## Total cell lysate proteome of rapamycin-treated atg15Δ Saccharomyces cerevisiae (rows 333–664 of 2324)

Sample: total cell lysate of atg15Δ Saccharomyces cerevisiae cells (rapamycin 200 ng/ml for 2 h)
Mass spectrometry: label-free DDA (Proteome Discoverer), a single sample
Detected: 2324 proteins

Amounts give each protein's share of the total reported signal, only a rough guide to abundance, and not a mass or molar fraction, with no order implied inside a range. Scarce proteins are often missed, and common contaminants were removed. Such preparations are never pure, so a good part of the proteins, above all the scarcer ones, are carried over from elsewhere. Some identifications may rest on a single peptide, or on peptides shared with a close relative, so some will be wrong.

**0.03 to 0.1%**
gene_name,usual_location
ADE1,
AIM17,mitochondrion
ALD5,mitochondrion
ANB1,cytoplasm
ARA1,cytoplasm
ARC18,cytoplasm and cytoskeleton
ARG3,cytoplasm
ARO4,
ATP5,mitochondrion
AYR1,lipid droplet and mitochondrion
BFR1,
BMH2,cytoplasm and nucleus
CCT3,cytoplasm
CDC33,cytoplasm and nucleus
CDS1,endoplasmic reticulum and cytoplasmic vesicle
CHO2,endoplasmic reticulum
COP1,cytoplasm and Golgi
DLD1,mitochondrion
EGD2,cytoplasm and nucleus
FAA4,lipid droplet
FRD1,cytoplasm
FRS2,cytoplasm
FUM1,mitochondrion and cytoplasm
FUN12,cytoplasm
GCD11,cytoplasm and cytosol
GET3,cytoplasm and endoplasmic reticulum
GFA1,
GPH1,cytoplasm and cytosol
GVP36,Golgi
HEM14,mitochondrion
HHF1,nucleus and chromosome
HOM3,
HRI1,cytoplasm and nucleus
HSP10,mitochondrion
HSP78,mitochondrion
HTS1,cytoplasm and mitochondrion
IDP2,cytoplasm
ILV1,mitochondrion
KES1,cytoplasm and Golgi
KGD1,mitochondrion
MBF1,cytoplasm and nucleus
MCR1,mitochondrion
MDH1,mitochondrion
MES1,cytoplasm
MET14,
MRH1,cell membrane and mitochondrion
NEW1,cytoplasm and nucleus
NOP1,nucleus and nucleolus
NOP56,nucleus and nucleolus
NTF2,cytoplasm
PCM1,cytoplasm and nucleus
PHB2,mitochondrion
PMI40,cytoplasm
PNC1,cytoplasm and nucleus
PRC1,vacuole
PRO2,
RHO1,cell membrane and endosome membrane
RPG1,cytoplasm
RPL8B,cytoplasm
RPN1,
RPN2,
RPS1A,cytoplasm
RPS29B,cytoplasm
RPS7B,cytoplasm and nucleus
RPT2,cytoplasm and nucleus
RSC8,nucleus
RTN1,endoplasmic reticulum
SAC1,endoplasmic reticulum and Golgi
SAR1,cytoplasmic vesicle and copii-coated vesicle membrane
SBP1,cytoplasm and nucleus
SCL1,cytoplasm and nucleus
SEC14,Golgi and cytoplasm
SEC21,cytoplasm and Golgi
SEC27,cytoplasm and Golgi
SEC31,cytoplasmic vesicle and copii-coated vesicle membrane
SER3,
SIS1,cytoplasm and nucleus
SPF1,endoplasmic reticulum
SSA4,cytoplasm
SSE2,
TCP1,cytoplasm
TRM1,mitochondrion and nucleus
TSC13,endoplasmic reticulum
TUF1,mitochondrion
VMA10,vacuole
VMA5,vacuole
VMA6,vacuole
VPS1,cytoplasm and cytoskeleton
XRN1,cytoplasm and perinuclear region
YBT1,vacuole
YCF1,vacuole
YCP4,cytoplasm and membrane raft
YDJ1,cytoplasm and perinuclear region
YDR341C,cytoplasm and cytosol
YHI9,
YHM2,mitochondrion
YHR020W,
YPK1,cytoplasm and cell membrane
ZEO1,cell membrane

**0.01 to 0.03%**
gene,usual_location
ACH1,cytoplasm
ADE16,cytoplasm and cytosol
ADE4,
ADH6,cytoplasm and nucleus
AHA1,cytoplasm
AIM45,mitochondrion
AIM9,mitochondrion
AIP1,cytoplasm and cytoskeleton
ALO1,mitochondrion
ALT1,mitochondrion
AMS1,vacuole
ARB1,cytoplasm and nucleus
ARC35,cytoplasm and cytoskeleton
ARC40,cytoplasm and cytoskeleton
ARG8,mitochondrion
ARO2,
ARO3,
ARP2,cytoplasm and cytoskeleton
ARP3,cytoplasm and cytoskeleton
ATP3,mitochondrion
ATP4,mitochondrion
BAT2,cytoplasm
BBC1,cytoplasm and cytoskeleton
BDH1,cytoplasm
BLM10,nucleus and cytoplasm
CAR2,cytoplasm
CBF5,nucleus and nucleolus
CBR1,mitochondrion
CCT2,cytoplasm
CCT4,cytoplasm
CCT5,cytoplasm
CCT7,cytoplasm
CCT8,cytoplasm
CIT2,cytoplasm and peroxisome
COX15,mitochondrion
CPR3,mitochondrion
CPR5,endoplasmic reticulum
CRN1,
CTT1,cytoplasm
DAP2,vacuole
DBP2,cytoplasm and nucleus
DBP5,cytoplasm and nucleus
DCS1,cytoplasm and perinuclear region
DCS2,cytoplasm and perinuclear region
DHH1,cytoplasm and p-body
DLD2,mitochondrion
DPH5,cytoplasm
DPL1,endoplasmic reticulum
DPM1,endoplasmic reticulum
DYS1,
EDE1,cytoplasm
EGD1,cytoplasm and nucleus
EIS1,cytoplasmic granule and cell membrane
EMC1,endoplasmic reticulum
EMI2,cytoplasm
ERG26,endoplasmic reticulum
ERG9,endoplasmic reticulum and microsome
ERV25,endoplasmic reticulum and Golgi
ETR1,mitochondrion
FMP52,mitochondrion
GAD1,
GCV1,mitochondrion
GCV3,mitochondrion
GCY1,cytoplasm
GDI1,cytoplasm
GGC1,mitochondrion
GLC3,cytoplasm
GLC7,cytoplasm and nucleus
GLR1,cytoplasm and nucleus
GOR1,cytoplasm and nucleus
GPP2,cytoplasm and nucleus
GRE2,cytoplasm and nucleus
GRX2,cytoplasm and mitochondrion
GSC2,membrane
GSF2,endoplasmic reticulum
GSY2,cytoplasm and cytosol
GTT1,endoplasmic reticulum
GUK1,
GUT2,mitochondrion
HEM15,mitochondrion
HFD1,lipid droplet and mitochondrion
HIS3,
HIS5,
HIS7,
HOC1,Golgi
HPT1,cytoplasm and nucleus
HSP12,
HSP150,secreted and cell wall
HSP31,cytoplasm and p-body
HSP82,cytoplasm
HXT6,membrane
HXT7,membrane
HYR1,cytoplasm and mitochondrion
IFA38,endoplasmic reticulum
INO1,cytoplasm
KGD2,mitochondrion
LEU2,cytoplasm
LIA1,cytoplasm and nucleus
MCY1,mitochondrion
MDH3,peroxisome
MEP2,cell membrane
MET22,cytoplasm and nucleus
MET7,mitochondrion and cytoplasm
MIS1,mitochondrion
MRP8,cytoplasm
MTD1,cytoplasm and nucleus
MVD1,
MXR1,
NCE102,cell membrane
NCL1,nucleus and nucleolus
NCP1,endoplasmic reticulum and mitochondrion
NCR1,vacuole
NDE1,mitochondrion
NDE2,mitochondrion
NDI1,mitochondrion
NIP1,cytoplasm
NIT3,
NOP58,nucleus and nucleolus
NPT1,cytoplasm and nucleus
NSR1,nucleus and nucleolus
NTH1,cytoplasm
OM45,mitochondrion
OYE3,
PAA1,cytoplasm
PAN5,
PBI2,cytoplasm
PDR5,cell membrane
PET10,lipid droplet and membrane
PFY1,cytoplasm and cytoskeleton
PGM1,cytoplasm
PHO88,endoplasmic reticulum and mitochondrion
PIR1,secreted and cell wall
PIS1,microsome membrane and endoplasmic reticulum
PMT1,endoplasmic reticulum
PMT2,endoplasmic reticulum
PRE10,cytoplasm and nucleus
PRE5,cytoplasm and nucleus
PRE7,cytoplasm and nucleus
PRE9,cytoplasm and nucleus
PRT1,cytoplasm
PRX1,mitochondrion
PSK1,cytoplasm
PTC7,mitochondrion
PYP1,cytoplasm and nucleus
QCR7,mitochondrion
RAS2,cell membrane
RET3,cytoplasm and Golgi
RFA1,nucleus
RIM1,mitochondrion
RLI1,cytoplasm and nucleus
RLP24,cytoplasm and nucleus
RPB2,nucleus
RPC40,nucleus and nucleolus
RPL37A,cytoplasm
RPL39,cytoplasm
RPL6B,cytoplasm
RPN3,
RPN5,
RPN7,nucleus
RPN8,
RPN9,
RPP2A,cytoplasm
RPP2B,cytoplasm
RPS15,cytoplasm
RPT1,cytoplasm and nucleus
RRP5,nucleus and nucleolus
RSN1,membrane
RSP5,cytoplasm and nucleus
RVS167,cytoplasm and cytoskeleton
SAM50,mitochondrion
SCS2,endoplasmic reticulum and nucleus
SEC11,endoplasmic reticulum
SEC13,cytoplasmic vesicle and copii-coated vesicle membrane
SEC23,cytoplasmic vesicle and copii-coated vesicle membrane
SEC24,cytoplasm and cytoplasmic vesicle
SEC26,cytoplasm and Golgi
SEC4,cytoplasmic vesicle and secretory vesicle membrane
SEC63,endoplasmic reticulum and nucleus
SGT2,cytoplasm
SLA2,cell membrane and cytoplasm
SNF1,cytoplasm and nucleus
SNU13,nucleus and nucleolus
SOD2,mitochondrion
SPT5,nucleus and mitochondrion
SRP1,cytoplasm and perinuclear region
SRV2,cytoplasm and cytoskeleton
SSB2,cytoplasm
SSO2,membrane
SSS1,endoplasmic reticulum
SUI2,cytoplasm and cytosol
SUP45,cytoplasm
TCB1,cell membrane and endoplasmic reticulum
TCB3,cell membrane and endoplasmic reticulum
TED1,endoplasmic reticulum
TES1,peroxisome
TFS1,cytoplasm
THR1,
TIF11,
TIF34,cytoplasm
TIF4631,cytoplasm and p-body
TIF5,
TOM40,mitochondrion
TPS3,cytoplasm
TRP2,
TRP3,
TUB2,cytoplasm and cytoskeleton
TUL1,Golgi
TY1A-MR1,cytoplasm
TY1B-MR1,cytoplasm and nucleus
TY1B-NL1,cytoplasm and nucleus
UGA1,cytoplasm
URA5,
VAC8,vacuole
VBA1,vacuole
VMA8,vacuole
VTC4,vacuole and cytoplasm
WRS1,cytoplasm
YKT6,cell membrane
YLR001C,vacuole
YLR179C,
YMR099C,
YMR178W,
YMR196W,
YMR315W,
YNK1,cytoplasm and mitochondrion
YNL040W,
YNL115C,vacuole
YNL247W,
YOP1,endoplasmic reticulum and Golgi
YPL225W,cytoplasm
YPR1,cytoplasm
YPT31,Golgi
YRA1,nucleus